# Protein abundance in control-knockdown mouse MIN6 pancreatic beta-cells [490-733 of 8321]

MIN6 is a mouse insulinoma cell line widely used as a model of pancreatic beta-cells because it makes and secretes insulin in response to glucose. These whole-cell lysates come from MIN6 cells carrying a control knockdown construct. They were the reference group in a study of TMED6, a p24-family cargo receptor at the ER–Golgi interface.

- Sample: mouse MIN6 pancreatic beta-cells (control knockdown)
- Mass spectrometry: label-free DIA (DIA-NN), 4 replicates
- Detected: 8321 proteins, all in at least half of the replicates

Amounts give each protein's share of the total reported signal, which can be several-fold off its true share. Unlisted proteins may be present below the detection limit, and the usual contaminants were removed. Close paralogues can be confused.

Ras-related protein Rab-4A (Rab4a): 0.036%; Small nuclear ribonucleoprotein Sm D1 (Snrpd1): 0.036%; Cytochrome c oxidase subunit 5B, mitochondrial (Cox5b): 0.036%; IgE-binding protein (Iap): 0.036%; NudC domain-containing protein 3 (Nudcd3): 0.036%; 3-alpha-hydroxysteroid dehydrogenase type 1 (Akr1c14): 0.036%; Cystatin-B (Cstb): 0.036%; Long-chain-fatty-acid--CoA ligase 1 (Acsl1): 0.036%; Small nuclear ribonucleoprotein-associated protein B (Snrpb/Snrpn): 0.036%; MICOS complex subunit Mic60 (Immt): 0.036%; 2-oxoglutarate dehydrogenase complex component E1 (Ogdh): 0.036%; Lamina-associated polypeptide 2, isoforms alpha/zeta (Tmpo): 0.036%; Calbindin (Calb1): 0.036%; NADH dehydrogenase [ubiquinone] flavoprotein 2, mitochondrial (Ndufv2): 0.035%; Hsc70-interacting protein (St13): 0.035%; Filamin-B (Flnb): 0.035%; Small ribosomal subunit protein eS27-like (Rps27l): 0.035%; Glutamate dehydrogenase 1, mitochondrial (Glud1): 0.035%; Sequestosome-1 (Sqstm1): 0.035%; Dimethyladenosine transferase (Dimt1): 0.035%; DAZ-associated protein 1 (Dazap1): 0.035%; Small nuclear ribonucleoprotein Sm D3 (Snrpd3): 0.035%; Sorbin and SH3 domain-containing protein 2 (Sorbs2): 0.035%; Oxysterol-binding protein-related protein 10 (Osbpl10): 0.035%.
Nucleosome assembly protein 1-like 1 (Nap1l1): 0.035%; Lysophospholipase-like protein 1 (Lyplal1): 0.035%; Cytochrome b-c1 complex subunit Rieske, mitochondrial (Uqcrfs1): 0.035%; L-lactate dehydrogenase A chain (Ldha): 0.035%; Glutamine amidotransferase-like class 1 domain-containing protein 3, mitochondrial (Gatd3): 0.035%; Probable ATP-dependent RNA helicase DDX49 (Ddx49): 0.035%; Importin subunit alpha-4 (Kpna3): 0.034%; Coatomer subunit gamma-1 (Copg1): 0.034%; Insulin degrading enzyme (Ide): 0.034%; Fatty acid synthase (Fasn): 0.034%; E3 ubiquitin-protein ligase RNF31 (Rnf31): 0.034%; Large ribosomal subunit protein uL11 (Rpl12): 0.034%; Beta-hexosaminidase subunit beta (Hexb): 0.034%; Sec1 family domain-containing protein 1 (Scfd1): 0.034%; ATP synthase F(0) complex subunit g, mitochondrial (Atp5mg): 0.034%; Mitochondrial 10-formyltetrahydrofolate dehydrogenase (Aldh1l2): 0.034%; Splicing factor U2AF 65 kDa subunit (U2af2): 0.034%; Eukaryotic peptide chain release factor GTP-binding subunit ERF3A (Gspt1): 0.034%; Amino acid transporter heavy chain SLC3A2 (Slc3a2): 0.034%; Golgin B1 (Golgb1): 0.034%; Protein timeless homolog (Timeless): 0.034%; Septin-2 (Septin2): 0.034%; 26S proteasome regulatory subunit 7 (Psmc2): 0.034%; Tubulin beta-2A chain (Tubb2a): 0.034%.
Serine--tRNA ligase, cytoplasmic (Sars1): 0.034%; Mitochondrial ribosomal protein L48 (Mrpl48): 0.034%; Coiled-coil domain-containing protein 186 (Ccdc186): 0.034%; Guanine nucleotide-binding protein G(I)/G(S)/G(T) subunit beta-1 (Gnb1): 0.034%; Succinate dehydrogenase [ubiquinone] flavoprotein subunit, mitochondrial (Sdha): 0.034%; Guanine nucleotide-binding protein G(i) subunit alpha-2 (Gnai2): 0.034%; Retinoblastoma-binding protein 5 (Rbbp5): 0.034%; Rab GDP dissociation inhibitor alpha (Gdi1): 0.034%; Dolichyl-diphosphooligosaccharide--protein glycosyltransferase subunit 2 (Rpn2): 0.034%; Nascent polypeptide-associated complex subunit alpha, muscle-specific form (Naca): 0.034%; Erbin (Erbin): 0.033%; N-acetylglucosamine-6-sulfatase (Gns): 0.033%; Renin receptor (Atp6ap2): 0.033%; Lysine-specific demethylase 4C (Kdm4c): 0.033%; Paired amphipathic helix protein Sin3a (Sin3a): 0.033%; Ubiquitin-like modifier-activating enzyme 1 (Uba1): 0.033%; Mitotic deacetylase associated SANT domain protein (Mideas): 0.033%; Histone-lysine N-methyltransferase NSD2 (Nsd2): 0.033%; Guanine nucleotide-binding protein G(o) subunit alpha (Gnao1): 0.033%; Zinc finger CCCH domain-containing protein 10 (Zc3h10): 0.033%; Radixin (Rdx): 0.033%; Nuclear pore complex protein Nup133 (Nup133): 0.033%; Small ribosomal subunit protein uS5 (Rps2): 0.033%; 3-ketoacyl-CoA thiolase A, peroxisomal (Acaa1a): 0.033%.
Proliferating cell nuclear antigen (Pcna): 0.033%; Structural maintenance of chromosomes flexible hinge domain-containing protein 1 (Smchd1): 0.033%; T-complex protein 1 subunit theta (Cct8): 0.033%; 2-amino-3-ketobutyrate coenzyme A ligase, mitochondrial (Gcat): 0.033%; Myosin light polypeptide 6 (Myl6): 0.033%; Cullin-7 (Cul7): 0.033%; Heat shock 70 kDa protein 13 (Hspa13): 0.032%; Phosphoserine aminotransferase (Psat1): 0.032%; E3 ubiquitin-protein ligase TRIP12 (Trip12): 0.032%; Destrin (Dstn): 0.032%; Myelin expression factor 2 (Myef2): 0.032%; Cleavage and polyadenylation specificity factor subunit 1 (Cpsf1): 0.032%; Small ribosomal subunit protein mS26 (Mrps26): 0.032%; Fumarate hydratase, mitochondrial (Fh): 0.032%; Far upstream element (FUSE) binding protein 3 (Fubp3): 0.032%; Neuroendocrine convertase 1 (Pcsk1): 0.032%; Uveal autoantigen with coiled-coil domains and ankyrin repeats (Uaca): 0.032%; Neuroblastoma amplified sequence (Nbas): 0.032%; Mitochondrial import receptor subunit TOM34 (Tomm34): 0.032%; Electron transfer flavoprotein subunit beta (Etfb): 0.032%; Glycine--tRNA ligase (Gars1): 0.032%; PHD finger protein 3 (Phf3): 0.032%; Serine/arginine-rich splicing factor 9 (Srsf9): 0.032%; 1-phosphatidylinositol 4,5-bisphosphate phosphodiesterase beta-3 (Plcb3): 0.032%.
E3 ubiquitin-protein ligase RNF128 (Rnf128): 0.031%; DNA replication licensing factor MCM6 (Mcm6): 0.031%; Golgi apparatus protein 1 (Glg1): 0.031%; tRNA (guanine(27)-N(2))-dimethyltransferase (Trmt1l): 0.031%; Histone H1.0 (H1-0): 0.031%; Alpha-adducin (Add1): 0.031%; Keratin, type II cytoskeletal 7 (Krt7): 0.031%; Interleukin enhancer-binding factor 2 (Ilf2): 0.031%; Isocitrate dehydrogenase [NADP] cytoplasmic (Idh1): 0.031%; Dipeptidyl peptidase 9 (Dpp9): 0.031%; Zinc finger CCCH type, antiviral 1 (Zc3hav1): 0.031%; SWI/SNF related, matrix associated, actin dependent regulator of chromatin, subfamily c, member 2 (Smarcc2): 0.031%; Serine/threonine-protein phosphatase 2A 65 kDa regulatory subunit A alpha isoform (Ppp2r1a): 0.031%; Ubiquitin thioesterase OTUB1 (Otub1): 0.031%; T-complex protein 1 subunit beta (Cct2): 0.031%; Protein transport protein Sec23B (Sec23b): 0.031%; Tumor protein D52 (Tpd52): 0.031%; 3'(2'),5'-bisphosphate nucleotidase 1 (Bpnt1): 0.031%; Glutathione peroxidase 1 (Gpx1): 0.031%; Cytochrome c oxidase subunit 7C, mitochondrial (Cox7c): 0.031%; Protein transport protein Sec61 subunit alpha isoform 1 (Sec61a1): 0.031%; 14-3-3 protein beta/alpha (Ywhab): 0.031%; NADH dehydrogenase [ubiquinone] 1 alpha subcomplex subunit 8 (Ndufa8): 0.031%; Branched-chain alpha-ketoacid dehydrogenase kinase (Bckdk): 0.031%.
Serine/arginine repetitive matrix protein 2 (Srrm2): 0.031%; Alpha-actinin-1 (Actn1): 0.031%; Vesicle-fusing ATPase (Nsf): 0.031%; Host cell factor 1 (Hcfc1): 0.031%; Thioredoxin domain-containing protein 12 (Txndc12): 0.031%; Protein SET (Set): 0.031%; Protein unc-80 homolog (Unc80): 0.031%; Golgin subfamily A member 1 (Golga1): 0.031%; Vacuolar protein sorting-associated protein 4B (Vps4b): 0.031%; RNA helicase (Ddx23): 0.031%; TraB domain-containing protein (Trabd): 0.031%; Brefeldin A-inhibited guanine nucleotide-exchange protein 2 (Arfgef2): 0.031%; Vesicular integral-membrane protein VIP36 (Lman2): 0.031%; Ran-specific GTPase-activating protein (Ranbp1): 0.03%; E3 ubiquitin-protein ligase HUWE1 (Huwe1): 0.03%; U4/U6.U5 small nuclear ribonucleoprotein 27 kDa protein (Snrnp27): 0.03%; U6 snRNA-associated Sm-like protein LSm3 (Lsm3): 0.03%; Transmembrane 9 superfamily member 3 (Tm9sf3): 0.03%; Propionyl-CoA carboxylase alpha chain, mitochondrial (Pcca): 0.03%; Large ribosomal subunit protein uL18m (Mrpl18): 0.03%; Catenin beta-1 (Ctnnb1): 0.03%; Beta-hexosaminidase subunit alpha (Hexa): 0.03%; Creatine kinase U-type, mitochondrial (Ckmt1): 0.03%; Ras-related protein Rab-6A (Rab6a): 0.03%.
Dolichol-phosphate mannosyltransferase subunit 1 (Dpm1): 0.03%; Retinoid-inducible serine carboxypeptidase (Scpep1): 0.03%; Protein LYRIC (Mtdh): 0.03%; GRIP and coiled-coil domain-containing protein 2 (Gcc2): 0.03%; Neurofilament medium polypeptide (Nefm): 0.03%; Nicastrin (Ncstn): 0.03%; Heterogeneous nuclear ribonucleoprotein L-like (Hnrnpll): 0.03%; NAD(P) transhydrogenase, mitochondrial (Nnt): 0.03%; Transmembrane emp24 domain-containing protein 4 (Tmed4): 0.03%; Annexin A6 (Anxa6): 0.03%; Serine/threonine-protein phosphatase 2A catalytic subunit beta isoform (Ppp2cb): 0.03%; Oligosaccharyltransferase complex subunit OSTC (Ostc): 0.03%; Cytosol aminopeptidase (Lap3): 0.03%; 5'-AMP-activated protein kinase catalytic subunit alpha-1 (Prkaa1): 0.03%; Ubiquitin conjugation factor E4 B (Ube4b): 0.03%; Lysosomal alpha-mannosidase (Man2b1): 0.03%; Exocyst complex component 4 (Exoc4): 0.03%; 26S proteasome non-ATPase regulatory subunit 10 (Psmd10): 0.03%; Transferrin receptor protein 1 (Tfrc): 0.03%; Mitochondrial peptide methionine sulfoxide reductase (Msra): 0.03%; Ras-related protein Rab-5C (Rab5c): 0.03%; Alpha-N-acetylgalactosaminidase (Naga): 0.03%; Thioredoxin domain-containing protein 17 (Txndc17): 0.03%; Sorting nexin 25 (Snx25): 0.03%.
Inositol polyphosphate-5-phosphatase A (Inpp5a): 0.029%; Large ribosomal subunit protein eL38 (Rpl38): 0.029%; Kinesin-like protein KIF20A (Kif20a): 0.029%; NADH-ubiquinone oxidoreductase 75 kDa subunit, mitochondrial (Ndufs1): 0.029%; Calcium-transporting ATPase (Atp2a3): 0.029%; BEN domain-containing protein 7 (Bend7): 0.029%; Inner centromere protein (Incenp): 0.029%; Monoacylglycerol lipase ABHD6 (Abhd6): 0.029%; Secretagogin (Scgn): 0.029%; Golgi-resident adenosine 3',5'-bisphosphate 3'-phosphatase (Bpnt2): 0.029%; Torsin-2A (Tor2a): 0.029%; NADH dehydrogenase [ubiquinone] 1 subunit C2 (Ndufc2): 0.029%; Serine/arginine-rich splicing factor 6 (Srsf6): 0.029%; Thyroid hormone receptor-associated protein 3 (Thrap3): 0.029%; T-complex protein 1 subunit alpha (Tcp1): 0.029%; Transmembrane emp24 domain-containing protein 3 (Tmed3): 0.029%; Protein spinster homolog 1 (Spns1): 0.029%; RAC-beta serine/threonine-protein kinase (Akt2): 0.029%; Aminoacyl tRNA synthase complex-interacting multifunctional protein 1 (Aimp1): 0.029%; (Lyso)-N-acylphosphatidylethanolamine lipase (Abhd4): 0.029%; Presequence protease, mitochondrial (Pitrm1): 0.029%; Nucleolar protein 16 (Nop16): 0.029%; Large ribosomal subunit protein mL49 (Mrpl49): 0.029%; Teneurin-3 (Tenm3): 0.029%.
Importin subunit beta-1 (Kpnb1): 0.029%; NADH dehydrogenase [ubiquinone] iron-sulfur protein 3, mitochondrial (Ndufs3): 0.028%; E3 ubiquitin-protein ligase BRE1A (Rnf20): 0.028%; Ras-specific guanine nucleotide-releasing factor 2 (Rasgrf2): 0.028%; Protein AATF (Aatf): 0.028%; Enoyl-CoA delta isomerase 1, mitochondrial (Eci1): 0.028%; Tyrosine-protein kinase CSK (Csk): 0.028%; Ubiquilin-2 (Ubqln2): 0.028%; Mitochondrial carrier 2 (Mtch2): 0.028%; Testis-specific Y-encoded-like protein 1 (Tspyl1): 0.028%; 6-phosphofructo-2-kinase/fructose-2,6-bisphosphatase 2 (Pfkfb2): 0.028%; Amidophosphoribosyltransferase (Ppat): 0.028%; Nectin-2 (Nectin2): 0.028%; Ras GTPase-activating-like protein IQGAP1 (Iqgap1): 0.028%; Coatomer subunit beta (Copb1): 0.028%; Small ribosomal subunit protein eS4 (Rps4x): 0.028%; Spectrin beta chain, non-erythrocytic 1 (Sptbn1): 0.028%; Prolyl endopeptidase-like (Prepl): 0.028%; Protein TASOR (Tasor): 0.028%; Ubiquitin-conjugating enzyme E2 L3 (Ube2l3): 0.028%; Ubiquitin carboxyl-terminal hydrolase MINDY-3 (Mindy3): 0.028%; Eukaryotic translation initiation factor 6 (Eif6): 0.028%; CCR4-NOT transcription complex subunit 2 (Cnot2): 0.028%; Inositol 1,4,5-trisphosphate-gated calcium channel ITPR1 (Itpr1): 0.028%.
Tropomyosin alpha-4 chain (Tpm4): 0.027%; Prelamin-A/C (Lmna): 0.027%; Elongator complex protein 1 (Elp1): 0.027%; Inner nuclear membrane protein Man1 (Lemd3): 0.027%; Chloride intracellular channel protein 1 (Clic1): 0.027%; Polyadenylate-binding protein-interacting protein 1 (Paip1): 0.027%; Peroxiredoxin-4 (Prdx4): 0.027%; Monofunctional C1-tetrahydrofolate synthase, mitochondrial (Mthfd1l): 0.027%; Band 4.1-like protein 3 (Epb41l3): 0.027%; U2 snRNP-associated SURP motif-containing protein (U2surp): 0.027%; Lupus La protein homolog (Ssb): 0.027%; Large ribosomal subunit protein uL1 (Rpl10a): 0.027%; Acylphosphatase-2 (Acyp2): 0.027%; Upstream stimulatory factor 1 (Usf1): 0.027%; ATP synthase F(0) complex subunit k, mitochondrial (Atp5mk): 0.027%; Isocitrate dehydrogenase (Idh3b): 0.027%; CAAX prenyl protease 1 homolog (Zmpste24): 0.027%; NEDD8-activating enzyme E1 catalytic subunit (Uba3): 0.027%; Ras-related protein Rap-1b (Rap1b): 0.027%; Centromere protein F (Cenpf): 0.027%; V-type proton ATPase subunit G 1 (Atp6v1g1): 0.027%; DNA replication licensing factor MCM5 (Mcm5): 0.027%; Heterogeneous nuclear ribonucleoprotein R (Hnrnpr): 0.027%; ATP-dependent RNA helicase DDX1 (Ddx1): 0.027%.
Carbonyl reductase [NADPH] 1 (Cbr1): 0.027%; Centrosomal protein of 97 kDa (Cep97): 0.027%; Sarcolemmal membrane-associated protein (Slmap): 0.027%; Annexin A11 (Anxa11): 0.027%.